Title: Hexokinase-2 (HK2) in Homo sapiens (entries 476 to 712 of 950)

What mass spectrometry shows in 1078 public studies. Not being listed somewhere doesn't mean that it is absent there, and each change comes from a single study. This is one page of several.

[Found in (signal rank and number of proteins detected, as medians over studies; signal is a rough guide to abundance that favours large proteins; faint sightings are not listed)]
2102Ep cells [#1500 of 3200 (1 study)]
HPAF-II cells [#1400 of 2700 (3 studies, 910 to 1600)]
EBC-1 cells [#2300 of 7100 (1 study)]
HFF-1 cells [#1900 of 4700 (4 studies, 1000 to 2000)]
hESC-derived organoids [#2300 of 7200 (1 study)]
myoblasts [#1200 of 2000 (1 study)]
anterior lens capsule [#2000 of 5500 (1 study)]
iPSC-derived endothelial cells [#2300 of 6700 (1 study)]
T-REx-293 cells [#2300 of 7100 (2 studies, 1500 to 3200)]
BT-474 cells [#2100 of 5800 (4 studies, 1300 to 3000)]
olfactory neuroepithelial cells [#1500 of 2900 (1 study)]
skeletal muscle fibers [#1600 of 3200 (1 study)]
double-positive cells [#2100 of 5800 (1 study)]
proximal tubular epithelial cells [#2300 of 6400 (1 study)]
NUGC-4 cells [#1400 of 2300 (1 study)]
bone marrow mesenchymal progenitor cells [#1700 of 3500 (1 study)]
cartilage chondrocytes [#1600 of 3100 (1 study)]
stem cell-derived cardiomyocyte aggregates [#1800 of 4000 (1 study)]
neurons [#2200 of 5800 (1 study)]
blood outgrowth endothelial cells [#2600 of 8300 (1 study)]
THP-1 cells (Homo sapiens with Mycobacterium marinum) [#1600 of 3100 (1 study)]
mammary xenograft tumor (Homo sapiens with Mus musculus) [#2600 of 8100 (1 study)]
liver [#2000 of 4600 (5 studies, 1600 to 2700)]
A-498 cells [#2500 of 7400 (1 study)]
leukemic stem/progenitor cells [#2600 of 7800 (1 study)]
iPSC-derived myoblasts [#2200 of 5700 (1 study)]
skull [#2100 of 5100 (1 study)]
glioma stem cells [#2700 of 8500 (2 studies, 2000 to 3400)]
Burkitt lymphoma tumor [#2100 of 4900 (1 study)]
SCC-25 cells [#1700 of 3300 (1 study)]
CD8+ CAR-T cells [#2400 of 6400 (1 study)]
breast tumor [#2000 of 4400 (4 studies, 1200 to 2100)]
HEK293 Flp-In cells [#2700 of 8400 (1 study)]
subcutaneous adipose tissue [#1900 of 3900 (3 studies, 1100 to 2000)]
BE(2)-C cells [#2200 of 5400 (2 studies, 1800 to 2600)]
H1975 cells [#1600 of 3000 (1 study)]
skeletal muscle myotubes [#1700 of 3300 (1 study)]
skeletal muscle [#1800 of 3400 (6 studies, 970 to 2100)]
aortic endothelial cells [#2800 of 8600 (1 study)]
T47D cells [#2300 of 5600 (5 studies, 1200 to 3500)]
AML blasts [#2300 of 5800 (2 studies, 2100 to 2500)]
low-density neutrophils [#1700 of 3200 (1 study)]
soleus muscle [#2100 of 4700 (2 studies, 1400 to 2700)]
T-ALL cells [#2600 of 7500 (1 study)]
AMO-1 cells [#1900 of 3900 (2 studies, 760 to 3100)]
SK-N-SH cells (Homo sapiens with West Nile virus) [#1700 of 3200 (1 study)]
ascending colon [#1500 of 2300 (1 study)]
HFE145 cells [#1500 of 2400 (1 study)]
SK-N-SH cells (Homo sapiens with Japanese encephalitis virus) [#1700 of 3200 (1 study)]
low-grade serous ovarian carcinoma cell lines [#2300 of 5500 (1 study)]
N/TERT-1 keratinocytes [#2600 of 6900 (1 study)]
brainstem organoids [#1700 of 3000 (1 study)]
differentiated neural progenitor cells [#2400 of 5900 (1 study)]
RMG-1 cells [#1600 of 2500 (1 study)]
HT-29 cells [#2700 of 7500 (5 studies, 670 to 3400)]
NBL-S cells [#1900 of 3900 (1 study)]
thoracic aorta [#2600 of 6800 (1 study)]
KURAMOCHI cells [#2200 of 5100 (1 study)]
astrocytes (Homo sapiens with Human immunodeficiency virus 1 with Severe acute respiratory syndrome coronavirus 2) [#2300 of 5600 (1 study)]
pancreatic islets [#2100 of 4700 (1 study)]
NIH:OVCAR-3 cells [#2200 of 4900 (1 study)]
DU145 cells [#2500 of 6200 (2 studies, 1700 to 3200)]
HSC-6 cells [#1800 of 3200 (1 study)]
mobilized peripheral blood CD34+ cells [#2900 of 8300 (1 study)]
SK-N-BE(2)-C cells [#2200 of 4700 (1 study)]
SK-OV-3 cells [#2000 of 3900 (2 studies, 1100 to 2800)]
breast cell lines [#1500 of 2300 (1 study)]
NUGC cells [#1500 of 2200 (1 study)]
liver endothelial cells [#3000 of 8400 (1 study)]
limbal epithelial stem cells [#2100 of 4100 (1 study)]
induced neurons [#2700 of 6700 (4 studies, 1700 to 3200)]
pelvis [#2400 of 5400 (1 study)]
liver sinusoidal endothelial cells [#2700 of 6800 (1 study)]
bone marrow leukemic blasts [#1500 of 2200 (1 study)]
SK-N-SH cells (Homo sapiens with Severe acute respiratory syndrome coronavirus 2) [#2200 of 4600 (1 study)]
astrocytes (Homo sapiens with Severe acute respiratory syndrome coronavirus 2) [#2500 of 5600 (1 study)]
kidney endothelial cells [#3100 of 8500 (1 study)]
lung endothelial cells [#3100 of 8500 (1 study)]
hCMEC/D3 cells [#2500 of 5500 (2 studies, 2200 to 2800)]
medulloblastoma [#3000 of 7700 (2 studies, 2200 to 3700)]
diffuse intrinsic pontine glioma cells [#2000 of 3300 (1 study)]
brain microvascular endothelial cells [#2400 of 4900 (5 studies, 1600 to 2600)]
BxPC-3 cells [#2000 of 3300 (3 studies, 1500 to 2000)]
UPMD2 cells [#1900 of 3200 (1 study)]
cardiac fibroblasts [#2200 of 3900 (1 study)]
ChiPS4 cells [#2100 of 3900 (1 study)]
CD4+ CAR-T cells [#2500 of 5100 (1 study)]
iPSC-derived astrocytes [#2900 of 6900 (3 studies, 2200 to 3000)]
dermal lymphatic endothelial cells [#2400 of 4600 (1 study)]
PL45 cells [#1700 of 2500 (1 study)]
RPTEC/TERT1 cells [#1800 of 2700 (1 study)]
choroid plexus organoids [#2800 of 6300 (1 study)]
pancreatic neuroendocrine neoplasm [#3000 of 7000 (1 study)]
QBI-293 cells [#3000 of 7000 (1 study)]
HUVEC [#2900 of 6500 (5 studies, 2300 to 3800)]
ileum [#2200 of 3500 (1 study)]
LS1034 cells [#3200 of 7900 (1 study)]
carotid atherosclerotic plaque [#2400 of 4400 (1 study)]
pancreas [#2900 of 6200 (3 studies, 950 to 3900)]
OVCAR-8 cells [#2900 of 6000 (1 study)]
AGS cells [#2700 of 5300 (3 studies, 2000 to 2700)]
skin mast cells [#2000 of 2900 (1 study)]
bone marrow plasma cells [#2900 of 5900 (1 study)]
astrocytes [#2800 of 5600 (1 study)]
CaOV3 cells [#2700 of 5000 (1 study)]
adipose tissue mast cells [#2000 of 3000 (1 study)]
NCI-H1650 cells [#2200 of 3300 (1 study)]
peripheral blood mononuclear cells [#3000 of 6300 (3 studies, 1700 to 3800)]
umbilical vein endothelial cells [#2800 of 5600 (4 studies, 2000 to 3100)]
EA.hy926 cells [#3400 of 7900 (2 studies, 3200 to 3500)]
intermediate monocytes [#2400 of 4100 (1 study)]
JSQ-3 cells [#2200 of 3300 (1 study)]
SCC61 cells [#2200 of 3300 (1 study)]
SK-N-SH cells [#2200 of 3300 (1 study)]
MCF7-TR cells [#2200 of 3100 (1 study)]
testis [#3000 of 5700 (1 study)]
myotubes [#2800 of 4800 (1 study)]
left ventricle [#3100 of 6200 (3 studies, 2400 to 4100)]
thyroid gland [#2600 of 4100 (2 studies, 2300 to 2800)]
cardiac endothelial cells [#3700 of 8400 (1 study)]
coronary artery endothelial cells [#2500 of 3900 (2 studies, 2100 to 3000)]
skin tumor [#3200 of 6500 (1 study)]
HSMM-C3 cells [#2600 of 4100 (1 study)]
HLE-B3 cells [#2800 of 4600 (1 study)]
SNU-387 cells [#3200 of 6300 (2 studies, 3000 to 3500)]
colon cancer cells [#3200 of 6100 (1 study)]
bronchoalveolar lavage fluid [#2800 of 4600 (1 study)]
vertebra bone marrow [#3000 of 5400 (1 study)]
iPSC-derived dopaminergic neurons [#3900 of 8800 (1 study)]
HEK293A cells [#2900 of 4400 (1 study)]
IMR-90 cells [#3700 of 7500 (1 study)]
interventricular septum [#3200 of 5400 (1 study)]
SKOV3-IP1 cells [#3500 of 6300 (1 study)]
ERα-CALUX cells [#3100 of 4700 (1 study)]
left atrium [#3300 of 5300 (1 study)]
endothelial colony forming cells [#4400 of 8300 (1 study)]
aortic smooth muscle cells [#3600 of 5300 (1 study)]
2-cell embryo [#3900 of 6100 (1 study)]
VCaP cells [#4200 of 7100 (1 study)]
sperm [#4200 of 6800 (2 studies, 3200 to 5100)]
germinal vesicle oocytes [#4100 of 6000 (1 study)]
A549 cells (Homo sapiens with Influenza A virus) [#4900 of 8800 (2 studies, 4800 to 5100)]
white matter [#4500 of 6900 (1 study)]
iPSC-derived astrocytes (Homo sapiens with JC polyomavirus) [#4800 of 7600 (1 study)]
jejunal mucosa [#4500 of 6400 (1 study)]
A549 cells [#5000 of 8100 (6 studies, 1800 to 6600)]
PANC-1 cells [#5500 of 7800 (3 studies, 3800 to 5700)]

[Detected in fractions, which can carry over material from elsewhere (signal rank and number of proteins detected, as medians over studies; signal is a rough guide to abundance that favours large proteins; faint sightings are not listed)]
JEG-3 cells, extracellular vesicles [#67 of 1600 (1 study)]
SH-SY5Y cells, mitochondria [#100 of 3000 (1 study)]
adipocytes, mitochondria [#140 of 2000 (1 study)]
middle frontal gyrus, membranes [#150 of 1700 (1 study)]
MDA-MB-231 cells, sheddome supernatant [#200 of 2100 (1 study)]
SK-BR-3 cells, membranes [#220 of 2500 (1 study)]
SHEP21N cells, membranes [#280 of 3200 (1 study)]
hippocampus, lysis buffer extract [#350 of 4300 (1 study)]
induced pluripotent stem cells, mitochondria-enriched membranes [#350 of 3300 (1 study)]
fibroblasts, cytosol [#510 of 6100 (1 study)]
JEG-3 cells, extracellular vesicles (Homo sapiens with Zika virus) [#280 of 1600 (1 study)]
fibroblasts, cytosol (Homo sapiens with Murine respirovirus) [#550 of 5900 (1 study)]
retina, RIPA buffer extract [#490 of 4600 (1 study)]
MDA-MB-231 cells, membranes [#490 of 4300 (1 study)]
naive pluripotent stem cells, chromatin [#580 of 5600 (1 study)]
PC-3 cells, membranes [#530 of 4600 (1 study)]
DiFi cells, extracellular nanoparticles [#290 of 1300 (1 study)]
PC-3 cells, extracellular vesicles [#540 of 3600 (1 study)]
K562 cells, NP-40-soluble fraction [#700 of 5400 (1 study)]
fibroblasts, nucleus [#770 of 6600 (1 study)]
fibroblasts, nucleus (Homo sapiens with Murine respirovirus) [#790 of 6600 (1 study)]
rhabdomyosarcoma cells, membranes [#650 of 4500 (1 study)]
Huh7 cells, cytoplasm [#750 of 5700 (1 study)]
fibroblasts, organelles (Homo sapiens with Murine respirovirus) [#860 of 6700 (1 study)]
fibroblasts, organelles [#870 of 6700 (1 study)]
HEK293 cells, soluble fraction [#730 of 4300 (1 study)]
HBEC34-KT cells, culture medium [#790 of 5000 (1 study)]
HCT116 cells, cytoplasm [#590 of 2700 (1 study)]
HEK293 cells, mitochondria [#610 of 2800 (1 study)]
HEK293T cells, FUS droplets [#560 of 2400 (1 study)]
HEK293T cells, REEP5-positive ER membrane vesicles [#700 of 3700 (1 study)]
Jurkat cells, nucleus [#510 of 1900 (1 study)]
HEK293 cells, cytosol [#720 of 3500 (1 study)]
breast adipose tissue, extracellular vesicles [#610 of 2300 (1 study)]
hippocampus, RIPA buffer extract [#850 of 4200 (1 study)]
HD-MB03 cells, nucleus [#620 of 2200 (1 study)]
K562 cells, lysosomal insoluble fraction [#840 of 3600 (1 study)]
NCCIT cells, membranes [#870 of 3400 (1 study)]
retina, lysis buffer extract [#1000 of 4400 (1 study)]
MDA-MB-231 cells, culture medium [#830 of 3000 (1 study)]
metastatic melanoma tissue, extracellular vesicles [#1300 of 6000 (1 study)]
AMO-1 cells, cell surface [#960 of 3300 (1 study)]
HEK293T cells, microsomes [#1400 of 6400 (1 study)]
Jurkat cells, extracellular vesicles [#1300 of 4600 (1 study)]
foreskin fibroblasts, cytoplasm [#1500 of 5900 (1 study)]
engineered vascular tissue, soluble extract [#2100 of 8100 (1 study)]
engineered vascular tissue, ECM-enriched extract (guanidine) [#2200 of 7800 (1 study)]
IMR-90 cells, insoluble fraction [#2100 of 7300 (1 study)]

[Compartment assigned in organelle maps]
cytosol [Flp-In 293 cells, THP-1 cells]
dense cytosol [MRC-5 cells, fibroblasts]
mitochondrion [HEK293 cells, SGBS adipocytes]

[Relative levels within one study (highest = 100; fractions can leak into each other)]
BT-549 cells 100, SK-BR-3 cells 96, HCC1954 cells 64, LCC2 cells 63, down to MCF7 cells 30
hepatic stellate cells 100, Kupffer cells 13, liver sinusoidal endothelial cells 10
Kasumi-1 cells 100, NB4 cells 83, OCI-AML5 cells 72, KG-1 cells 67, down to MM1 cells 16
G-361 cells 100, A375 cells 52, SK-MEL-3 cells 43, SH-4 cells 26, down to SK-MEL-1 cells 12
TANOUE cells 100, NALM-6 cells 91, MOLT-3 cells 79, MOLT-16 cells 73, down to MOLT-14 cells 27
KYSE-270 cells 100, SU.86.86 cells 96, COR-L24 cells 32, TT cells 1
embryonic stem cells 100, 2102Ep cells 45, foreskin fibroblasts 7
SK-BR-3 cells membranes 100, PNT2 cells membranes 15, Caco-2 cells membranes 11
induced pluripotent stem cells 100, iPSC-derived endothelial cells 26, HUVEC 14
fractions of trophectoderm stem cells: whole 100, extracellular vesicles 53, nanovesicles 32
SK-N-AS cells 100, CAL-33 cells 86, HEK293T cells 54, Jurkat cells 39
adipocytes 100, white adipose tissue 50, stromal vascular fraction 18
Hep3B cells 100, HepG2 cells 60, Huh7 cells 40, HLF cells 34, down to PLC/PRF/5 cells 3
NCI-H2030 cells 100, SK-MEL-2 cells 85, NCI-H1975 cells 82, SK-MEL-147 cells 68, down to MCF7 cells 14
SW1990 cells 100, HPAC cells 95, Panc 10.05 cells 63, MIA PaCa-2 cells 45, down to PANC-1 cells 12
K562 cells 100, HepG2 cells 64, RKO cells 45, MCF7 cells 42, down to A549 cells 8
NCI-H1975 cells culture medium 100, NCI-H1437 cells culture medium 63, NCI-H23 cells culture medium 45
astrocytes membranes 100, GIN28 cells membranes 84, GIN8 cells membranes 34
ES-2 cells 100, IGROV1 cells 50, OVSAHO cells 45, KURAMOCHI cells 34, down to JHOC-5 cells 13
fractions of neural stem cells: cytosol 100, whole 99, nucleus 40
distal colon 100, proximal colon 68, terminal ileum 31
fractions of HEK293T cells: REEP5-positive ER membrane vesicles 100, whole 75, microsomes 53
fractions of HEK293T cells: whole 100, SEC61b-positive ER membrane vesicles 68, microsomes 54

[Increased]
human 22Rv1 prostate cancer cells; PeS-9 (4 µM, 48 h) vs DMSO vehicle: 1.7× (n=3)
human A375 melanoma cells; riboflavin-deficient vs 1 µM riboflavin medium, 144 h: 1.8× (n=5)
human A549 lung epithelial cells carrying an ISG15-promoter Renilla reporter (AIR cells); IFN-beta deltaS13 10x vs mock: 3.9× (n=3)
ascending colon biopsies from pediatric patients; Crohn's disease affected area vs control: 3.4× (n=32)
ascending colon biopsies from pediatric patients; ulcerative colitis affected area vs control: 4.7× (n=30)
primary human brain astrocytes cultured from healthy cortical tissue; HIV-1 and SARS-CoV-2 co-infection vs mock: 1.5× (n=3)
primary B cells isolated from human peripheral blood and cultured; EBV infection (2 days) vs uninfected: 7.8× (n=3)
primary B cells isolated from human peripheral blood and cultured; EBV infection (4 days) vs uninfected: 8.6× (n=3)
primary B cells isolated from human peripheral blood and cultured; EBV infection (7 days) vs uninfected: 7.9× (n=3)
primary B cells isolated from human peripheral blood and cultured; EBV infection (14 days) vs uninfected: 7.6× (n=3)
primary B cells isolated from human peripheral blood and cultured; EBV infection (28 days) vs uninfected: 5.7× (n=3)
human BT-549 breast cancer cells vs human MCF-10A breast epithelial cells; BT-549 triple-negative breast cancer cells vs non-tumorigenic MCF-10A cells: 2× (n=9)
human BxPC-3 pancreatic ductal adenocarcinoma cells; RS-35d (20 µM, 24 h) vs DMSO vehicle: 2× (n=3)
human C3A hepatocellular carcinoma cells; 3D culture vs 2D culture: 2.4× (n=3)
human Caco-2 cells; TNFa-mix vs untreated: 1.7× (n=6)